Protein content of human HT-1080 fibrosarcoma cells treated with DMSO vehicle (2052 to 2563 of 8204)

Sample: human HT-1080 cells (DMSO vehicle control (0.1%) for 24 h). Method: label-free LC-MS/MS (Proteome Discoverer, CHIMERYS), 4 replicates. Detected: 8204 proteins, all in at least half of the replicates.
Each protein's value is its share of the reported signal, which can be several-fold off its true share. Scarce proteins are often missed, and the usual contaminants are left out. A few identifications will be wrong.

gene	protein id	amount (ppm)
POLA1	P09884	61
DPM3	Q9P2X0	61
SSR3	Q9UNL2	61
VASP	P50552	61
SPR	P35270	61
PSMB7	Q99436	61
ITPA	Q9BY32	61
SRSF10	O75494	60
PPM1F	P49593	60
NGDN	Q8NEJ9	60
NDUFA10	O95299	60
DDX10	Q13206	60
RTN3	O95197	60
USP19	O94966	60
NSA2	O95478	60
PTPA	Q15257	60
ZNF207	O43670	60
PPP4C	P60510	60
SCAF11	Q99590	60
CSTB	P04080	60
MRPL15	Q9P015	60
SIPA1L1	O43166	60
SGTA	O43765	60
PLCB3	Q01970	60
GYS1	P13807	60
NAXE	Q8NCW5	60
PSMB3	P49720	59
DPF2	Q92785	59
NOL9	Q5SY16	59
TKFC	Q3LXA3	59
POMGNT1	Q8WZA1	59
OGFR	Q9NZT2	59
SAP30BP	Q9UHR5	59
DYNLRB1	Q9NP97	59
PTGES2	Q9H7Z7	59
PMM2	O15305	59
RAPGEF6	Q8TEU7	59
RAB23	Q9ULC3	59
GATD3B	A0A0B4J2D5	59
TEX264	Q9Y6I9	59
PPAN	Q9NQ55	59
RRP7A	Q9Y3A4	59
ROMO1	P60602	59
PPP1CB	P62140	59
ROCK1	Q13464	59
ERMP1	Q7Z2K6	59
COX7A2	P14406	59
ALG5	Q9Y673	58
VAMP7	P51809	58
C11orf98	E9PRG8	58
SEC16A	O15027	58
PLAU	P00749	58
PDCL3	Q9H2J4	58
NAA25	Q14CX7	58
NBN	O60934	58
DNAJC8	O75937	58
PHC2	Q8IXK0	58
ATP5MF	P56134	58
TRIM32	Q13049	58
KYAT3	Q6YP21	58
PRPF38A	Q8NAV1	58
UTP3	Q9NQZ2	58
CDC16	Q13042	58
GIPC1	O14908	58
WDHD1	O75717	58
ZMYM4	Q5VZL5	58
DNAJC9	Q8WXX5	58
DDX49	Q9Y6V7	58
BRD4	O60885	58
PIGT	Q969N2	58
GOLGA2	Q08379	58
STRN	O43815	58
GPAA1	O43292	58
TRIM33	Q9UPN9	58
PVR	P15151	58
ATP6V1H	Q9UI12	57
NT5DC1	Q5TFE4	57
ACBD3	Q9H3P7	57
DCPS	Q96C86	57
SRBD1	Q8N5C6	57
NFXL1	Q6ZNB6	57
AK3	Q9UIJ7	57
TMX2	Q9Y320	57
SLC30A7	Q8NEW0	57
TRMT1L	Q7Z2T5	57
S100A10	P60903	57
NUCB2	P80303	57
PRKCA	P17252	57
TUBAL3	A6NHL2	57
NHERF1	O14745	57
EXOSC3	Q9NQT5	57
NDUFA5	Q16718	57
APP	P05067	57
BTF3L4	Q96K17	57
DDX31	Q9H8H2	57
VPS29	Q9UBQ0	57
PLAUR	Q03405	57
SDF4	Q9BRK5	57
CCNT1	O60563	57
ZC3H18	Q86VM9	56
TATDN1	Q6P1N9	56
RTF1	Q92541	56
TOR1A	O14656	56
DCAF1	Q9Y4B6	56
ATP5F1E	P56381	56
TIMM13	Q9Y5L4	56
MCCC1	Q96RQ3	56
FAM120B	Q96EK7	56
CSTF2	P33240	56
MRPL19	P49406	56
NCSTN	Q92542	56
DOCK10	Q96BY6	56
LEMD2	Q8NC56	56
RANBP3	Q9H6Z4	56
ARHGEF28	Q8N1W1	56
MAP2K1	Q02750	56
KDM3B	Q7LBC6	56
PFDN6	O15212	56
ALDH2	P05091	56
DOCK9	Q9BZ29	56
CERS2	Q96G23	56
PPP4R1	Q8TF05	56
SYNPO	Q8N3V7	56
ABHD12	Q8N2K0	56
GNL1	P36915	56
INTS7	Q9NVH2	55
VPS4B	O75351	55
MGST1	P10620	55
IDI1	Q13907	55
DDX51	Q8N8A6	55
IWS1	Q96ST2	55
NIBAN1	Q9BZQ8	55
PIK3C3	Q8NEB9	55
GATAD2A	Q86YP4	55
HSP90AB4P	Q58FF6	55
NEMF	O60524	55
NUP43	Q8NFH3	55
FAM98A	Q8NCA5	55
RBBP5	Q15291	55
PTPN12	Q05209	55
NFS1	Q9Y697	55
TCEA1	P23193	55
GPKOW	Q92917	55
OGA	O60502	55
TMED4	Q7Z7H5	55
WDR11	Q9BZH6	55
RABGGTA	Q92696	55
CDIPT	O14735	54
TOMM20	Q15388	54
NCAPG2	Q86XI2	54
ETHE1	O95571	54
COPS7A	Q9UBW8	54
FKBP5	Q13451	54
CISD2	Q8N5K1	54
BPNT1	O95861	54
EMC8	O43402	54
SPCS2	Q15005	54
ANAPC2	Q9UJX6	54
LSM6	P62312	54
ERCC3	P19447	54
CCN1	O00622	54
EMC3	Q9P0I2	54
MRPL38	Q96DV4	54
INTS13	Q9NVM9	54
MRPS35	P82673	54
CTDSPL2	Q05D32	54
GPRC5A	Q8NFJ5	54
BCS1L	Q9Y276	54
SGPL1	O95470	54
PPIL4	Q8WUA2	54
YKT6	O15498	54
HELLS	Q9NRZ9	54
SNX17	Q15036	54
HINT2	Q9BX68	54
EIF4G3	O43432	54
MRPL13	Q9BYD1	54
WDR82	Q6UXN9	54
PSMD5	Q16401	54
TBC1D4	O60343	54
NCAM1	P13591	54
NDC80	O14777	54
ARFGAP2	Q8N6H7	54
HTATSF1	O43719	54
POLG	P54098	54
PUS7	Q96PZ0	53
AUP1	Q9Y679	53
UFM1	P61960	53
LARS2	Q15031	53
ADPRS	Q9NX46	53
DGKA	P23743	53
PC	P11498	53
DRG2	P55039	53
EXOC5	O00471	53
ARHGAP17	Q68EM7	53
BCAT2	O15382	53
SRCAP	Q6ZRS2	53
ECI1	P42126	53
NRBP1	Q9UHY1	53
TMCO1	Q9UM00	53
NHLRC2	Q8NBF2	53
UTP25	Q68CQ4	53
RAB27A	P51159	53
HDGFL2	Q7Z4V5	53
SNX33	Q8WV41	53
VBP1	P61758	53
KIF4A	O95239	53
TBCE	Q15813	53
DDX20	Q9UHI6	53
EXOC2	Q96KP1	52
VTA1	Q9NP79	52
SEPTIN10	Q9P0V9	52
MTPAP	Q9NVV4	52
NTPCR	Q9BSD7	52
CTBP2	P56545	52
INTS4	Q96HW7	52
COL6A1	P12109	52
NDUFV2	P19404	52
ZCCHC8	Q6NZY4	52
EPS15L1	Q9UBC2	52
OXA1L	Q15070	52
MEAK7	Q6P9B6	52
CHAF1B	Q13112	52
STAT3	P40763	52
DHRS7	Q9Y394	52
CLMN	Q96JQ2	52
GFUS	Q13630	52
KIF15	Q9NS87	52
POLR3B	Q9NW08	51
CPT2	P23786	51
ADI1	Q9BV57	51
ARPC5L	Q9BPX5	51
WASHC4	Q2M389	51
AKAP8	O43823	51
LLGL1	Q15334	51
KNTC1	P50748	51
WDR74	Q6RFH5	51
TMF1	P82094	51
GMDS	O60547	51
EMC2	Q15006	51
TRMT6	Q9UJA5	51
EPS15	P42566	51
PNO1	Q9NRX1	51
PUM1	Q14671	51
NR3C1	P04150	51
MCTS1	Q9ULC4	51
ZC3HC1	Q86WB0	51
MAGED2	Q9UNF1	51
FMNL2	Q96PY5	51
ASAP1	Q9ULH1	51
DYNLL1	P63167	51
ATP2B4	P23634	51
BUD31	P41223	51
POLR2C	P19387	51
SEC24B	O95487	51
HMOX2	P30519	51
HLTF	Q14527	51
VAC14	Q08AM6	51
COPS8	Q99627	51
MAD1L1	Q9Y6D9	50
UBE3C	Q15386	50
GNE	Q9Y223	50
UBE2T	Q9NPD8	50
OTUD4	Q01804	50
COL4A2	P08572	50
NOTCH2	Q04721	50
RALA	P11233	50
RAB5A	P20339	50
PDPR	Q8NCN5	50
ARIH1	Q9Y4X5	50
MYCBP2	O75592	50
NT5DC3	Q86UY8	50
DHPS	P49366	50
UHRF2	Q96PU4	50
PPWD1	Q96BP3	50
ARHGAP18	Q8N392	50
EHD2	Q9NZN4	50
NHP2	Q9NX24	50
NFKB1	P19838	50
MORC2	Q9Y6X9	50
EXOC7	Q9UPT5	50
GSK3B	P49841	50
NDUFC2	O95298	50
TPM2	P07951	50
TCF20	Q9UGU0	50
EP400	Q96L91	50
AP3M1	Q9Y2T2	50
MCM3AP	O60318	50
MRPL4	Q9BYD3	50
RBBP6	Q7Z6E9	50
PLS1	Q14651	50
AAMP	Q13685	50
SIPA1	Q96FS4	49
MTCH1	Q9NZJ7	49
GALNT4	Q8N4A0	49
CEP290	O15078	49
JMJD6	Q6NYC1	49
SPEN	Q96T58	49
LIMS1	P48059	49
ATP6AP1	Q15904	49
AKR7A2	O43488	49
CUL5	Q93034	49
STX5	Q13190	49
CHMP7	Q8WUX9	49
DAG1	Q14118	49
RELA	Q04206	49
ARFGAP1	Q8N6T3	49
CDK2	P24941	49
FAM162A	Q96A26	49
ZNF185	O15231	49
ADD3	Q9UEY8	49
SIGMAR1	Q99720	49
MED23	Q9ULK4	49
MAIP1	Q8WWC4	49
KIF20A	O95235	49
P3H4	Q92791	49
PRKCD	Q05655	49
SLC25A10	Q9UBX3	49
PDHX	O00330	49
DPP9	Q86TI2	48
HSD17B11	Q8NBQ5	48
RMDN3	Q96TC7	48
CNPY3	Q9BT09	48
PRKRA	O75569	48
HIBADH	P31937	48
RARS2	Q5T160	48
ATM	Q13315	48
MRPL47	Q9HD33	48
RPA3	P35244	48
SOAT1	P35610	48
UTP11	Q9Y3A2	48
STIM1	Q13586	48
CHTOP	Q9Y3Y2	48
POLE	Q07864	48
ABCB10	Q9NRK6	48
GBP1	P32455	48
TRMT112	Q9UI30	48
TRA2A	Q13595	48
TRNT1	Q96Q11	48
TXNDC9	O14530	48
UQCR10	Q9UDW1	48
HDAC1	Q13547	48
RANBP6	O60518	48
ATAD3B	Q5T9A4	48
NDUFB5	O43674	48
IDH3G	P51553	48
MPG	P29372	48
GALK1	P51570	47
UBE2A	P49459	47
HSPA13	P48723	47
PAIP1	Q9H074	47
NELFB	Q8WX92	47
PTPRF	P10586	47
SRGAP1	Q7Z6B7	47
RHOA	P61586	47
PI4KA	P42356	47
KIF23	Q02241	47
ACAD11	Q709F0	47
SYNJ2	O15056	47
AP3S1	Q92572	47
SETD1A	O15047	47
FMR1	Q06787	47
PI4K2A	Q9BTU6	47
STX18	Q9P2W9	47
KIF20B	Q96Q89	47
NPM3	O75607	47
EIF2B3	Q9NR50	47
CCDC93	Q567U6	47
DDRGK1	Q96HY6	47
EXOSC1	Q9Y3B2	47
MIPEP	Q99797	47
SCAF1	Q9H7N4	47
ADRM1	Q16186	47
OSBPL9	Q96SU4	47
NOA1	Q8NC60	47
TELO2	Q9Y4R8	47
CHAF1A	Q13111	47
IMPDH1	P20839	47
NDUFS7	O75251	46
NIPSNAP2	O75323	46
MCU	Q8NE86	46
BCL2L13	Q9BXK5	46
CDKN2AIP	Q9NXV6	46
MLKL	Q8NB16	46
PACSIN3	Q9UKS6	46
DIS3L2	Q8IYB7	46
HARS2	P49590	46
UTP18	Q9Y5J1	46
CLTB	P09497	46
GDF15	Q99988	46
APPL1	Q9UKG1	46
RPA2	P15927	46
CCDC51	Q96ER9	46
WDR70	Q9NW82	46
LANCL2	Q9NS86	46
EXOC3	O60645	46
DSG2	Q14126	46
BAIAP2	Q9UQB8	46
NT5DC2	Q9H857	46
GAR1	Q9NY12	46
TTC27	Q6P3X3	46
FBXO22	Q8NEZ5	46
WDR26	Q9H7D7	46
OGFOD1	Q8N543	46
MRPL20	Q9BYC9	46
CHMP2A	O43633	46
PSMG1	O95456	45
CHD2	O14647	45
RABGAP1	Q9Y3P9	45
UBE4A	Q14139	45
UBE2Z	Q9H832	45
KDM2A	Q9Y2K7	45
NCAPD3	P42695	45
DFFA	O00273	45
TMEM126A	Q9H061	45
BCAR1	P56945	45
PTK2	Q05397	45
PPP4R2	Q9NY27	45
HIBCH	Q6NVY1	45
ATL2	Q8NHH9	45
ERCC6L	Q2NKX8	45
ANTXR2	P58335	45
VPS4A	Q9UN37	45
PRPS1	P60891	45
RBM22	Q9NW64	45
UBXN7	O94888	45
PPIE	Q9UNP9	45
METTL13	Q8N6R0	45
LUC7L	Q9NQ29	45
PNPLA6	Q8IY17	45
NFKB2	Q00653	45
GNPAT	O15228	45
WLS	Q5T9L3	45
JPT2	Q9H910	45
CDH11	P55287	45
ATG7	O95352	44
MED12	Q93074	44
XPO4	Q9C0E2	44
PPP1R13L	Q8WUF5	44
ASH2L	Q9UBL3	44
HCLS1	P14317	44
CLCC1	Q96S66	44
NAV1	Q8NEY1	44
STRN3	Q13033	44
KNOP1	Q1ED39	44
PRPF38B	Q5VTL8	44
PYCR1	P32322	44
RBM3	P98179	44
CNTNAP1	P78357	44
GCC2	Q8IWJ2	44
VPS35L	Q7Z3J2	44
STK24	Q9Y6E0	44
EIF2B5	Q13144	44
KLC2	Q9H0B6	44
RBM27	Q9P2N5	44
GALNT1	Q10472	44
ZNHIT6	Q9NWK9	44
KIFBP	Q96EK5	44
ATP6V1D	Q9Y5K8	44
TANC1	Q9C0D5	44
MARK2	Q7KZI7	44
TXN2	Q99757	44
ARMC10	Q8N2F6	44
ORC5	O43913	43
CFAP20	Q9Y6A4	43
WBP11	Q9Y2W2	43
QKI	Q96PU8	43
CDK12	Q9NYV4	43
ANKFY1	Q9P2R3	43
MRPL49	Q13405	43
CCN2	P29279	43
DNAJC11	Q9NVH1	43
NME7	Q9Y5B8	43
SYNE2	Q8WXH0	43
DDX41	Q9UJV9	43
PARP14	Q460N5	43
WRNIP1	Q96S55	43
SSX1	Q16384	43
THUMPD1	Q9NXG2	43
RIN1	Q13671	43
NDUFAF4	Q9P032	43
RPF1	Q9H9Y2	43
NDUFB3	O43676	43
AMFR	Q9UKV5	43
YOD1	Q5VVQ6	43
ARMC1	Q9NVT9	43
CHD8	Q9HCK8	43
CDKAL1	Q5VV42	43
ORC3	Q9UBD5	43
TNPO2	O14787	43
CTCF	P49711	43
PTGR1	Q14914	43
ZC3H13	Q5T200	43
SLC25A4	P12235	43
MAPK14	Q16539	43
FOXK1	P85037	42
NELFE	P18615	42
NEPRO	Q6NW34	42
PAWR	Q96IZ0	42
RIOK1	Q9BRS2	42
TRMT5	Q32P41	42
RABL6	Q3YEC7	42
TACO1	Q9BSH4	42
MRRF	Q96E11	42
PCID2	Q5JVF3	42
TOE1	Q96GM8	42
CHLSN	Q9BRJ6	42
DOCK5	Q9H7D0	42
SRGAP2	O75044	42
BAG3	O95817	42
EDC3	Q96F86	42
BRD2	P25440	42
FIP1L1	Q6UN15	42